# Glycine max LOC100777576, RING-type E3 ubiquitin transferase [I1LLG6]

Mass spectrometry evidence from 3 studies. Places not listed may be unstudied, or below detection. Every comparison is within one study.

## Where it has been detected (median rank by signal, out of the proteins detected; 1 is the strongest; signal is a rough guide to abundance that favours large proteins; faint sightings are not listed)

- seed | #2200 of 3500 (1 study)
- alternative protein food | #2600 of 4300 (1 study)
- root | #3700 of 5500 (1 study)

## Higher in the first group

- roots including hypocotyl of 4-day-old soybean seedlings, cultivar Enrei | flooding (2 days) vs non-flooded, in wild type | 2.2-fold (n=3)